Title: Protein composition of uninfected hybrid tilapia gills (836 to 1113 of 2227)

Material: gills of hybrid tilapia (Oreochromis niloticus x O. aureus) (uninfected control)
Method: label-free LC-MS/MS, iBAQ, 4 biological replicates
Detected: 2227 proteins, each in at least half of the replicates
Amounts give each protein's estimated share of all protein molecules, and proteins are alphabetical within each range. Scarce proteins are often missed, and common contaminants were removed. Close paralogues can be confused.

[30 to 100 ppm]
acads, acyl-CoA dehydrogena
acadvl, acyl-CoA dehydrog
acin1b, apoptotic chromat
acot13, acyl-CoA thioest
ACP1, acid phosphatase 1
acss2, acyl-CoA synthetase
adrm1, proteasomal ubiquitin
ago2, argonaute RISC cata
agr1, anterior gradient 1
AHCYL2, adenosylhomocystein
akr1b1.2, aldose reductase
aldh4a1, aldehyde dehydroge
alpl, alkaline phosphatase
alyref, Aly/REF export fac
aoc2, primary amine
ap2b1, AP-1 complex subun
apex1, APEX nuclease (mu
api5, apoptosis inhibitor
ATP2A3, ATPase sarcoplasmi
atp2b4, plasma membrane c
atp6v0d1, V-type proton ATPa
blvra, biliverdin reductas
c3b.2, complement C3
c6, complement C6
capza1b, F-actin-capping
cast, calpastatin
cavin4a, caveolae-associ
cavin4b, caveolae-associate
cbr1, Oreochromis niloticus
cbx1, chromobox 1
cbx5, chromobox 5
cct4, chaperonin containing
cfh, complement factor H
CNMD, chondromodulin
CNN1, calponin 1, basic, sm
CNP, 2,3-cyclic nucleoti
col2a1a, collagen, type
copb2, coatomer subunit b
cops8, COP9 signalosome su
cox5b2, cytochrome c oxi
cpne3, copine-3
cpsf6, cleavage and poly
crk, adapter molecule crk
cthl, cystathionine gamma
cyfip1, cytoplasmic FMR1
dbi, diazepam binding inh
ddx5, probable ATP-dependent
dhdh.2, dihydrodiol dehydr
dlst, dihydrolipoamide S
ech1, delta(3,5)-Delta(2,
eci2, enoyl-CoA delta isome
eftud2, elongation factor
EHD2, EH domain containi
eif1axb, eukaryotic transla
eif2s3, eukaryotic translati
EIF3B, eukaryotic transla
eif3c, eukaryotic transla
eif3ha, eukaryotic trans
eif3k, eukaryotic transl
eif4a3, eukaryotic transla
ENSONIP00000001203.1, uncharacterized LOC100706178
ENSONIP00000001539.2, fish-egg lectin
ENSONIP00000002094.2, heme-binding protein soul5
ENSONIP00000002206.1, serine/threonine-protein phosphatas
ENSONIP00000004521.2, uncharacterized LOC112841639
ENSONIP00000005248.2
ENSONIP00000008463.2
ENSONIP00000012052.2, serine/arginine-rich splicing facto
ENSONIP00000013247.2
ENSONIP00000015456.1, rho-related GTP-binding protein Rho
ENSONIP00000016755.2, NAD(P) transhydrogenase, mitochondria
ENSONIP00000018599.2, alpha-2-macroglobulin
ENSONIP00000018830.1, alpha-synuclein
ENSONIP00000018938.1, interleukin 16
ENSONIP00000019150.2, alpha-2-macroglobulin
ENSONIP00000020281.2, secretion associated Ras related GTP
ENSONIP00000022073.1, hydroxyacyl-CoA dehydrogenase
ENSONIP00000022812.2, Fas (tnfrsf6)-associated via death dom
ENSONIP00000024067.2
ENSONIP00000026530.2
ENSONIP00000027239.1, plectin b
ENSONIP00000027304.1, ubiquitin-conjugating enzyme E2 L3
ENSONIP00000028204.1, leucine-rich alpha-2-glycoprotein
ENSONIP00000031190.1
ENSONIP00000032584.1
ENSONIP00000033286.1
ENSONIP00000033968.1, alcohol dehydrogenase 5
ENSONIP00000038896.1, myosin heavy chain, fast skeletal mu
ENSONIP00000040940.1
ENSONIP00000041488.1, L-rhamnose-binding lectin CSL2
ENSONIP00000041882.1
ENSONIP00000044358.1
ENSONIP00000044981.1
ENSONIP00000045712.1, far upstream element-binding protein
ENSONIP00000046244.1, LIM and SH3 domain protein 1
ENSONIP00000047002.1
ENSONIP00000048063.1, GTPase IMAP family member 7-like
ENSONIP00000049533.1
ENSONIP00000052374.1
ENSONIP00000053651.1, golgin subfamily A member 4
ENSONIP00000056155.1, complement component c3a, duplicate
ENSONIP00000056997.1, eukaryotic translation elongation fa
ENSONIP00000057388.1
ENSONIP00000058418.1, hemoglobin subunit beta
ENSONIP00000058729.1, GTPase IMAP family member 7-like
ENSONIP00000059506.1
ENSONIP00000061114.1
ENSONIP00000061390.1, GTPase IMAP family member 7-like
ENSONIP00000063170.1, dynein, light chain, roadblock-type 1
ENSONIP00000063407.1
ENSONIP00000064955.1, TIA1 cytotoxic granule-associated RNA
ENSONIP00000066654.1
ENSONIP00000067380.1, extended synaptotagmin-like protein 1
ENSONIP00000069893.1, deoxynucleoside triphosphate tripho
ENSONIP00000072301.1, epiplakin 1
ENSONIP00000072355.1, ras-related protein Rab-1B
ENSONIP00000077060.1, keratin, type II cytoskeletal 8
ENSONIP00000077880.1
epdl1, ependymin-like 1
eprs1, glutamyl-prolyl-tRN
erp44, endoplasmic retic
ewsr1b, EWS RNA-binding p
f11r.1, F11 receptor, tan
f7i, coagulation factor V
farsa, phenylalanyl-tRNA sy
fbln5, fibulin 5
FBN1, fibrillin 1
fh, fumarate hydratase
fkbp1ab, FKBP prolyl isom
fkbp4, FKBP prolyl isomera
GANAB, glucosidase II alph
gfus.1, tissue specific t
gla, galactosidase alpha
glo1, glyoxalase I
gm2a, GM2 ganglioside activa
gnb4b, guanine nucleotide
GPX1, Oreochromis niloticu
gpx4b, phospholipid hydr
grb2, growth factor receptor
gspt1l, eukaryotic peptide cha
hdlbpa, high density lip
hk2, hexokinase-2
hnrnpa1a, heterogeneous
HNRNPH3, heterogeneous nuc
hnrnpl2, heterogeneous n
hnrnpub, heterogeneous nuclea
hp1bp3, heterochromatin p
hsdl2, hydroxysteroid deh
hsp90aa1.1, heat shock prot
iah1, isoamyl acetate hyd
idh3a, isocitrate dehydrog
idh3b, isocitrate dehydro
igf2bp2a, insulin like g
ilk, integrin-linked prot
immt, inner membrane mitoch
iqgap1, IQ motif containing
itgb1b, integrin, beta 1
kctd12.2, potassium chann
ktn1, kinectin 1
lck, Oreochromis niloticu
lman1, lectin, mannose-bin
lman2, lectin, mannose-bindi
lta4h, leukotriene A-4 h
lxn, latexin
manf, mesencephalic astrocy
mao, monoamine oxidase
map2k2a, mitogen-activat
mlec, malectin
mob1a, MOB kinase activa
myo1cb, myosin IC
MYOM1, myomesin 1b
naga, alpha-N-acetylgalact
NAMPT, nicotinamide phospho
NARS1, asparaginyl-tRNA sy
ndufa9a, NADH:ubiquinone
ndufb6, NADH:ubiquinone o
ndufb9, NADH:ubiquinone ox
ndufs6, NADH:ubiquinone
ndufv1, NADH:ubiquinone o
NEB, nebulin
nfyc, nuclear transcript
nhp2, NHP2 ribonucleopro
nmi, N-myc and STAT inter
nop58, NOP58 ribonucleoprotei
nt5c1ba, cytosolic 5-nuc
nudc, nuclear distributi
OGDH, oxoglutarate dehyd
ostf1, osteoclast stimula
oxct1a, 3-oxoacid CoA-tr
pa2g4a, proliferation-ass
pabpn1, poly(A) binding p
pak2a, serine/threonine-p
papss2a, bifunctional 3
pcbd1, pterin-4-alpha-car
pcca, propionyl-CoA carb
pccb, propionyl-CoA carbo
pdap1a, 28 kDa heat- and a
pdcd4a, programmed cell de
pdcd6ip, programmed cell
pfdn2, prefoldin subunit 2
pgls, 6-phosphogluconolact
pglyrp2, N-acetylmuramoyl
phb2b, prohibitin-2
phpt1, 14 kDa phosphohisti
pin1, peptidylprolyl cis/t
pmm2, phosphomannomutase
POLR2E, RNA polymerase II
POSTN, periostin
ppa1b, inorganic pyrophos
ppifb, peptidyl-prolyl cis
ppl, periplakin
prkcaa, protein kinase C,
prkcsh, protein kinase C s
prph, peripherin
psma6b, proteasome subunit
psma8, proteasome 20S sub
psmb8a, proteasome 20S subu
psmc1a, proteasome 26S sub
psmc4, proteasome 26S sub
psmd1, proteasome 26S su
psmd12, proteasome 26S su
psmd14, proteasome 26S su
psmd2, proteasome 26S subu
psmd3, proteasome 26S subu
psmd4a, proteasome 26S s
psmd7, proteasome 26S sub
psmd8, proteasome 26S su
psme3, proteasome activator
ptges, prostaglandin E sy
qars, glutaminyl-tRNA syn
rab14, ras-related protein
rab18b, ras-related protein
rab25a, ras-related prot
rbm4.3, RNA-binding protein
rbp4, retinol binding pro
rbp7b, retinol binding pro
rcn3, reticulocalbin-1
rhogb, rho-related GTP-bi
scpep1, serine carboxypeptid
sdcbp2, syndecan binding
sdha, succinate dehydrog
sec22bb, vesicle-traffic
SEC61A1, SEC61 translocon
serpind1, serpin family
serpinh1b, serpin family
sf3b3, splicing factor 3b su
sh3bgrl, SH3 domain bindi
sh3d21, SH3 domain conta
si:dkey-222f8.3, poly(U)-
si:dkey-87o1.2, si:dkey-8
SMAP1, small ArfGAP 1
spint1, serine peptidase in
sptb, spectrin, beta, ery
srm, spermidine synthase
srsf9, serine/arginine-ri
ssb, small RNA binding ex
stat1a, signal transduce
stip1, stress induced phos
strap, serine/threonine
STX12, syntaxin 12
sucla2, succinate-CoA lig
sult6b1, sulfotransferase
syncrip, synaptotagmin b
tars1, threonyl-tRNA synt
tnnt1, troponin T type 1 (sk
tnnt3a, troponin T type 3a (
tomm22, translocase of ou
tppp3, tubulin polymeriza
tspo, translocator protei
tufm, Tu translation elon
txnl1, thioredoxin-like 1
txnrd3, thioredoxin reduc
uap1l1, UDP-N-acetylhexosam
ube2i, ubiquitin conjugati
ubxn1, UBX domain protein
VAT1, synaptic vesicle me
ybx1, Y-box binding prot
zmpste24, zinc metallopep